== Chlorocebus sabaeus WASHC5 WASH complex subunit 5 [A0A0D9RCP9] ==

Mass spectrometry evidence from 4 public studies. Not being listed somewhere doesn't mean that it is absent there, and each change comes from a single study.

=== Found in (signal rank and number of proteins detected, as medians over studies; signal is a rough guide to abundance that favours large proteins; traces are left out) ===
* Vero E6 cells; no. 990 of 5100 (2 studies, 820 to 1200)
* Vero E6 cells (Chlorocebus sabaeus with Severe acute respiratory syndrome coronavirus 2); no. 1100 of 4400 (3 studies, 1100 to 1600)
* COS-7 cells; no. 3000 of 7900 (1 study)